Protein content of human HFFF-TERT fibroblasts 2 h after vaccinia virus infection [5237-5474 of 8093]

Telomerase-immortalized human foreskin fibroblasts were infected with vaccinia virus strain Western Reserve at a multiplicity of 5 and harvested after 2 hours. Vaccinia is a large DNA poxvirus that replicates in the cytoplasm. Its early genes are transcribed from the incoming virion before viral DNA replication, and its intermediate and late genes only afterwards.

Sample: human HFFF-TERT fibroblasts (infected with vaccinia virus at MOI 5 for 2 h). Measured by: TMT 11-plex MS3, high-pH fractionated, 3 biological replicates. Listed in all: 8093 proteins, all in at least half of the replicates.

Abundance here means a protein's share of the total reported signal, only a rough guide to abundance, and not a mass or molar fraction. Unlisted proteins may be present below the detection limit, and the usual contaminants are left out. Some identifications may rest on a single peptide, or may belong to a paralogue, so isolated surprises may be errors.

symbol,accession,protein_name,share (ppm),seen_in
IQSEC1,Q6DN90,IQ motif and SEC7 domain-containing protein 1,28,3/3
TRMT10A,Q8TBZ6,tRNA methyltransferase 10 homolog A,28,3/3
ZNF618,Q5T7W0,Zinc finger protein 618,28,3/3
TRAPPC5,Q8IUR0,Trafficking protein particle complex subunit 5,28,3/3
PRR11,Q96HE9,Proline-rich protein 11,28,3/3
SGF29,Q96ES7,SAGA-associated factor 29,28,3/3
UPF3A,Q9H1J1,Regulator of nonsense transcripts 3A,28,3/3
EDRF1,Q3B7T1,Erythroid differentiation-related factor 1,28,3/3
SMURF2,Q9HAU4,E3 ubiquitin-protein ligase SMURF2,28,3/3
DHODH,Q02127,"Dihydroorotate dehydrogenase (quinone), mitochondrial",28,3/3
NEK6,Q9HC98,Serine/threonine-protein kinase Nek6,28,3/3
ANAPC4,Q9UJX5,Anaphase-promoting complex subunit 4,28,3/3
TMEM35A,Q53FP2,Novel acetylcholine receptor chaperone,28,2/3
BORCS6,Q96GS4,BLOC-1-related complex subunit 6,28,3/3
HAUS3,Q68CZ6,HAUS augmin-like complex subunit 3,28,3/3
RAB3IL1,Q8TBN0,Guanine nucleotide exchange factor for Rab-3A,28,3/3
HACE1,Q8IYU2,E3 ubiquitin-protein ligase HACE1,28,3/3
MED4,Q9NPJ6,Mediator of RNA polymerase II transcription subunit 4,28,3/3
TENT4B,Q8NDF8,Terminal nucleotidyltransferase 4B,28,3/3
SLC17A5,Q9NRA2,Sialin,27,3/3
SNTA1,Q13424,Alpha-1-syntrophin,27,3/3
GAN,Q9H2C0,Gigaxonin,27,3/3
FOXRED1,Q96CU9,FAD-dependent oxidoreductase domain-containing protein 1,27,3/3
LGMN,Q99538,Legumain,27,3/3
TPP1,O14773,Tripeptidyl-peptidase 1,27,3/3
CBLL1,Q75N03,E3 ubiquitin-protein ligase Hakai,27,3/3
NSMCE4A,Q9NXX6,Non-structural maintenance of chromosomes element 4 homolog A,27,2/3
RPS6KC1,Q96S38,Ribosomal protein S6 kinase delta-1,27,3/3
TIMM8B,Q9Y5J9,Mitochondrial import inner membrane translocase subunit Tim8 B,27,3/3
NTM,Q9P121,Neurotrimin,27,2/3
DNMT3A,Q9Y6K1,DNA (cytosine-5)-methyltransferase 3A,27,3/3
KBTBD2,Q8IY47,Kelch repeat and BTB domain-containing protein 2,27,3/3
RNASEH2C,Q8TDP1,Ribonuclease H2 subunit C,27,3/3
DMXL2,Q8TDJ6,DmX-like protein 2,27,3/3
SSR3,Q9UNL2,Translocon-associated protein subunit gamma,27,3/3
WDR37,Q9Y2I8,WD repeat-containing protein 37,27,3/3
MCRS1,Q96EZ8,Microspherule protein 1,27,3/3
PHLDA1,Q8WV24,Pleckstrin homology-like domain family A member 1,27,3/3
STAMBPL1,Q96FJ0,AMSH-like protease,27,3/3
IMPACT,Q9P2X3,Protein IMPACT,27,3/3
CDC20,Q12834,Cell division cycle protein 20 homolog,27,3/3
TIMM23B,Q5SRD1,Mitochondrial import inner membrane translocase subunit Tim23B,27,3/3
ZNF346,Q9UL40,Zinc finger protein 346,27,2/3
RPS6KA1,Q15418,Ribosomal protein S6 kinase alpha-1,27,3/3
MDP1,Q86V88,Magnesium-dependent phosphatase 1,27,3/3
ALPL,P05186,"Alkaline phosphatase, tissue-nonspecific isozyme",27,3/3
MAZ,P56270,Myc-associated zinc finger protein,27,3/3
KIFC3,Q9BVG8,Kinesin-like protein KIFC3,27,2/3
CHCHD6,Q9BRQ6,MICOS complex subunit MIC25,27,3/3
TANGO6,Q9C0B7,Transport and Golgi organization protein 6 homolog,27,3/3
RBIS,Q8N0T1,Ribosomal biogenesis factor,27,2/3
RNASET2,O00584,Ribonuclease T2,27,3/3
CCDC51,Q96ER9,Mitochondrial potassium channel,27,3/3
SCRN3,Q0VDG4,Secernin-3,27,3/3
TBX3,O15119,T-box transcription factor TBX3,27,3/3
NCS1,P62166,Neuronal calcium sensor 1,27,3/3
PPP1CC,P36873,Serine/threonine-protein phosphatase PP1-gamma catalytic subunit,27,3/3
SEMA7A,O75326,Semaphorin-7A,27,3/3
ZFAND6,Q6FIF0,AN1-type zinc finger protein 6,27,3/3
MAPK8IP3,Q9UPT6,C-Jun-amino-terminal kinase-interacting protein 3,27,3/3
TSEN2,Q8NCE0,tRNA-splicing endonuclease subunit Sen2,27,3/3
BCL10,O95999,B-cell lymphoma/leukemia 10,27,3/3
SPRYD4,Q8WW59,SPRY domain-containing protein 4,27,3/3
TRAF7,Q6Q0C0,E3 ubiquitin-protein ligase TRAF7,27,3/3
C2orf69,Q8N8R5,Mitochondrial protein C2orf69,27,3/3
NOA1,Q8NC60,Nitric oxide-associated protein 1,27,3/3
TRMT11,Q7Z4G4,tRNA (guanine(10)-N(2))-methyltransferase TRMT11,27,3/3
NFATC2IP,Q8NCF5,NFATC2-interacting protein,27,3/3
HACD1,B0YJ81,Very-long-chain (3R)-3-hydroxyacyl-CoA dehydratase 1,27,3/3
MEF2D,Q14814,Myocyte-specific enhancer factor 2D,27,3/3
CEP290,O15078,Centrosomal protein of 290 kDa,27,3/3
CDCA5,Q96FF9,Sororin,27,3/3
LRCH1,Q9Y2L9,Leucine-rich repeat and calponin homology domain-containing protein 1,27,3/3
ATG12,O94817,Ubiquitin-like protein ATG12,27,3/3
DSCC1,Q9BVC3,Sister chromatid cohesion protein DCC1,27,3/3
ZZZ3,Q8IYH5,ZZ-type zinc finger-containing protein 3,27,3/3
SYPL1,Q16563,Synaptophysin-like protein 1,27,3/3
MICOS10,Q5TGZ0,MICOS complex subunit MIC10,27,2/3
MTERF4,Q7Z6M4,"Transcription termination factor 4, mitochondrial",27,3/3
GOSR1,O95249,Golgi SNAP receptor complex member 1,27,3/3
CISD1,Q9NZ45,CDGSH iron-sulfur domain-containing protein 1,27,2/3
UBE2T,Q9NPD8,Ubiquitin-conjugating enzyme E2 T,27,3/3
FNIP1,Q8TF40,Folliculin-interacting protein 1,27,3/3
MEIS2,O14770,Homeobox protein Meis2,27,3/3
RAB24,Q969Q5,Ras-related protein Rab-24,27,3/3
COX6A1,P12074,"Cytochrome c oxidase subunit 6A1, mitochondrial",27,3/3
STAT5B,P51692,Signal transducer and activator of transcription 5B,27,3/3
USP3,Q9Y6I4,Ubiquitin carboxyl-terminal hydrolase 3,27,3/3
CCNK,O75909,Cyclin-K,27,3/3
MLF2,Q15773,Myeloid leukemia factor 2,27,2/3
UBQLN1,Q9UMX0,Ubiquilin-1,27,3/3
KHNYN,O15037,Protein KHNYN,26,3/3
ISCU,Q9H1K1,Iron-sulfur cluster assembly enzyme ISCU,26,3/3
CDC34,P49427,Ubiquitin-conjugating enzyme E2 R1,26,3/3
RNF169,Q8NCN4,E3 ubiquitin-protein ligase RNF169,26,3/3
POU2F1,P14859,"POU domain, class 2, transcription factor 1",26,3/3
UCKL1,Q9NWZ5,Uridine-cytidine kinase-like 1,26,3/3
IFT122,Q9HBG6,Intraflagellar transport protein 122 homolog,26,3/3
COMMD7,Q86VX2,COMM domain-containing protein 7,26,3/3
HLCS,P50747,Biotin--protein ligase,26,3/3
UNC119B,A6NIH7,Protein unc-119 homolog B,26,3/3
ZFP36L1,Q07352,mRNA decay activator protein ZFP36L1,26,3/3
TXN2,Q99757,"Thioredoxin, mitochondrial",26,3/3
CDC26,Q8NHZ8,Anaphase-promoting complex subunit CDC26,26,3/3
RAB27A,P51159,Ras-related protein Rab-27A,26,3/3
LLPH,Q9BRT6,Protein LLP homolog,26,3/3
KRIT1,O00522,Krev interaction trapped protein 1,26,3/3
VKORC1L1,Q8N0U8,Vitamin K epoxide reductase complex subunit 1-like protein 1,26,3/3
RPL39,P62891,Large ribosomal subunit protein eL39,26,3/3
ZNF280C,Q8ND82,Zinc finger protein 280C,26,3/3
ABCC3,O15438,ATP-binding cassette sub-family C member 3,26,3/3
FRMD8,Q9BZ67,FERM domain-containing protein 8,26,3/3
HIRA,P54198,Protein HIRA,26,3/3
DCTPP1,Q9H773,dCTP pyrophosphatase 1,26,3/3
SEC22A,Q96IW7,Vesicle-trafficking protein SEC22a,26,3/3
DCHS1,Q96JQ0,Protocadherin-16,26,3/3
ITGA6,P23229,Integrin alpha-6,26,3/3
CD82,P27701,CD82 antigen,26,3/3
AGO1,Q9UL18,Protein argonaute-1,26,3/3
TFAP2A,P05549,Transcription factor AP-2-alpha,26,3/3
TUT1,Q9H6E5,Speckle targeted PIP5K1A-regulated poly(A) polymerase,26,3/3
GRAMD1A,Q96CP6,Protein Aster-A,26,3/3
PDCD2L,Q9BRP1,Programmed cell death protein 2-like,26,3/3
ABCC5,O15440,ATP-binding cassette sub-family C member 5,26,3/3
ZKSCAN1,P17029,Zinc finger protein with KRAB and SCAN domains 1,26,3/3
PYCR3,Q53H96,Pyrroline-5-carboxylate reductase 3,26,3/3
RAD54L2,Q9Y4B4,Helicase ARIP4,26,3/3
NUDT15,Q9NV35,Nucleotide triphosphate diphosphatase NUDT15,26,3/3
KDM5B,Q9UGL1,Lysine-specific demethylase 5B,26,3/3
UBAC2,Q8NBM4,Ubiquitin-associated domain-containing protein 2,26,3/3
HAUS1,Q96CS2,HAUS augmin-like complex subunit 1,26,3/3
TPST1,O60507,Protein-tyrosine sulfotransferase 1,26,3/3
SPAG1,Q07617,Sperm-associated antigen 1,26,3/3
COL8A1,P27658,Collagen alpha-1(VIII) chain,26,3/3
ZNHIT3,Q15649,Zinc finger HIT domain-containing protein 3,26,3/3
NME7,Q9Y5B8,Nucleoside diphosphate kinase homolog 7,26,3/3
GALNS,P34059,N-acetylgalactosamine-6-sulfatase,26,3/3
MRPS21,P82921,Small ribosomal subunit protein bS21m,26,3/3
DHX33,Q9H6R0,ATP-dependent RNA helicase DHX33,26,3/3
REST,Q13127,RE1-silencing transcription factor,26,3/3
POLR2I,P36954,DNA-directed RNA polymerase II subunit RPB9,26,3/3
SLC27A1,Q6PCB7,Long-chain fatty acid transport protein 1,26,3/3
DPF3,Q92784,Zinc finger protein DPF3,26,2/3
ARMC9,Q7Z3E5,LisH domain-containing protein ARMC9,26,3/3
MAST4,O15021,Microtubule-associated serine/threonine-protein kinase 4,26,3/3
DCAKD,Q8WVC6,Dephospho-CoA kinase domain-containing protein,26,3/3
PHF21A,Q96BD5,PHD finger protein 21A,26,3/3
CRIPT,Q9P021,Cysteine-rich PDZ-binding protein,26,3/3
NCOA3,Q9Y6Q9,Nuclear receptor coactivator 3,26,3/3
COMMD8,Q9NX08,COMM domain-containing protein 8,26,3/3
APBB1IP,Q7Z5R6,Amyloid beta A4 precursor protein-binding family B member 1-interacting protein,26,3/3
UBE2F,Q969M7,NEDD8-conjugating enzyme UBE2F,26,3/3
CDK4,P11802,Cyclin-dependent kinase 4,26,3/3
COMMD5,Q9GZQ3,COMM domain-containing protein 5,26,3/3
ORC3,Q9UBD5,Origin recognition complex subunit 3,26,3/3
TRAF6,Q9Y4K3,TNF receptor-associated factor 6,26,3/3
NUDCD2,Q8WVJ2,NudC domain-containing protein 2,26,3/3
TIPIN,Q9BVW5,TIMELESS-interacting protein,26,3/3
SIRT5,Q9NXA8,"NAD-dependent protein deacylase sirtuin-5, mitochondrial",26,3/3
NDUFA13,Q9P0J0,NADH dehydrogenase [ubiquinone] 1 alpha subcomplex subunit 13,26,3/3
IFT74,Q96LB3,Intraflagellar transport protein 74 homolog,26,3/3
ARFRP1,Q13795,ADP-ribosylation factor-related protein 1,26,3/3
FAM32A,Q9Y421,Protein FAM32A,26,3/3
GGA3,Q9NZ52,ADP-ribosylation factor-binding protein GGA3,26,3/3
ERO1B,Q86YB8,ERO1-like protein beta,26,3/3
LRRC8C,Q8TDW0,Volume-regulated anion channel subunit LRRC8C,26,3/3
LBH,Q53QV2,Protein LBH,26,3/3
PGM5,Q15124,Phosphoglucomutase-like protein 5,26,3/3
THEM6,Q8WUY1,Protein THEM6,26,3/3
NSL1,Q96IY1,Kinetochore-associated protein NSL1 homolog,26,3/3
PKP4,Q99569,Plakophilin-4,26,3/3
LAMTOR3,Q9UHA4,Ragulator complex protein LAMTOR3,26,3/3
LPCAT3,Q6P1A2,Lysophospholipid acyltransferase 5,26,3/3
GNG5,P63218,Guanine nucleotide-binding protein G(I)/G(S)/G(O) subunit gamma-5,25,3/3
CORO1A,P31146,Coronin-1A,25,3/3
NFRKB,Q6P4R8,Nuclear factor related to kappa-B-binding protein,25,3/3
SNX19,Q92543,Sorting nexin-19,25,3/3
ASAP3,Q8TDY4,"Arf-GAP with SH3 domain, ANK repeat and PH domain-containing protein 3",25,3/3
SMPD1,P17405,Sphingomyelin phosphodiesterase,25,3/3
TNRC18,O15417,Trinucleotide repeat-containing gene 18 protein,25,3/3
MED20,Q9H944,Mediator of RNA polymerase II transcription subunit 20,25,3/3
PPP1R9A,Q9ULJ8,Neurabin-1,25,3/3
LAMTOR2,Q9Y2Q5,Ragulator complex protein LAMTOR2,25,3/3
TMEM230,Q96A57,Transmembrane protein 230,25,3/3
RBMX2,Q9Y388,"RNA-binding motif protein, X-linked 2",25,3/3
CCDC57,Q2TAC2,Coiled-coil domain-containing protein 57,25,3/3
TAB2,Q9NYJ8,TGF-beta-activated kinase 1 and MAP3K7-binding protein 2,25,3/3
HGH1,Q9BTY7,Protein HGH1 homolog,25,3/3
KGD4,P82909,Alpha-ketoglutarate dehydrogenase component 4,25,3/3
MRPL23,Q16540,Large ribosomal subunit protein uL23m,25,3/3
TMED1,Q13445,Transmembrane emp24 domain-containing protein 1,25,3/3
WASF1,Q92558,Actin-binding protein WASF1,25,3/3
ZYG11B,Q9C0D3,Protein zyg-11 homolog B,25,3/3
SKA1,Q96BD8,SKA complex subunit 1,25,3/3
ISCA1,Q9BUE6,"Iron-sulfur cluster assembly 1 homolog, mitochondrial",25,3/3
LDLRAP1,Q5SW96,Low density lipoprotein receptor adapter protein 1,25,3/3
LRP8,Q14114,Low-density lipoprotein receptor-related protein 8,25,3/3
C1orf50,Q9BV19,Uncharacterized protein C1orf50,25,3/3
BNIP3L,O60238,BCL2/adenovirus E1B 19 kDa protein-interacting protein 3-like,25,3/3
SP2,Q02086,Transcription factor Sp2,25,3/3
CCDC59,Q9P031,Thyroid transcription factor 1-associated protein 26,25,3/3
TDP2,O95551,Tyrosyl-DNA phosphodiesterase 2,25,3/3
ZFYVE21,Q9BQ24,Zinc finger FYVE domain-containing protein 21,25,3/3
FUT11,Q495W5,GDP-fucose protein O-fucosyltransferase 4,25,3/3
GNAI3,P08754,Guanine nucleotide-binding protein G(i) subunit alpha-3,25,3/3
C19orf25,Q9UFG5,UPF0449 protein C19orf25,25,3/3
NRBF2,Q96F24,Nuclear receptor-binding factor 2,25,3/3
COMMD2,Q86X83,COMM domain-containing protein 2,25,3/3
TST,Q16762,Thiosulfate sulfurtransferase,25,3/3
KDM1B,Q8NB78,Lysine-specific histone demethylase 2,25,3/3
MED31,Q9Y3C7,Mediator of RNA polymerase II transcription subunit 31,25,3/3
LATS1,O95835,Serine/threonine-protein kinase LATS1,25,3/3
LYSMD2,Q8IV50,LysM and putative peptidoglycan-binding domain-containing protein 2,25,3/3
CHTF18,Q8WVB6,Chromosome transmission fidelity protein 18 homolog,25,3/3
NFYC,Q13952,Nuclear transcription factor Y subunit gamma,25,2/3
SUOX,P51687,"Sulfite oxidase, mitochondrial",25,3/3
NEK4,P51957,Serine/threonine-protein kinase Nek4,25,3/3
SKP2,Q13309,S-phase kinase-associated protein 2,25,3/3
CHST14,Q8NCH0,Carbohydrate sulfotransferase 14,25,3/3
YEATS2,Q9ULM3,YEATS domain-containing protein 2,25,3/3
CELF2,O95319,CUGBP Elav-like family member 2,25,3/3
PRKCE,Q02156,Protein kinase C epsilon type,25,3/3
C4B,P0C0L5,Complement C4-B,25,3/3
IMP3,Q9NV31,U3 small nucleolar ribonucleoprotein protein IMP3,25,3/3
MTFR1L,Q9H019,Mitochondrial fission regulator 1-like,25,3/3
APOO,Q9BUR5,MICOS complex subunit MIC26,25,3/3
RNF220,Q5VTB9,E3 ubiquitin-protein ligase RNF220,25,3/3
WDR76,Q9H967,WD repeat-containing protein 76,25,3/3
CD40,P25942,Tumor necrosis factor receptor superfamily member 5,25,3/3
EIPR1,Q53HC9,EARP and GARP complex-interacting protein 1,25,3/3
MED13,Q9UHV7,Mediator of RNA polymerase II transcription subunit 13,25,2/3
NUMBL,Q9Y6R0,Numb-like protein,25,3/3
PRXL2B,Q8TBF2,Prostamide/prostaglandin F synthase,25,3/3
MED25,Q71SY5,Mediator of RNA polymerase II transcription subunit 25,25,3/3
RERE,Q9P2R6,Arginine-glutamic acid dipeptide repeats protein,25,3/3
FUNDC2,Q9BWH2,FUN14 domain-containing protein 2,25,3/3
WDR62,O43379,WD repeat-containing protein 62,25,3/3
WDR59,Q6PJI9,GATOR2 complex protein WDR59,25,3/3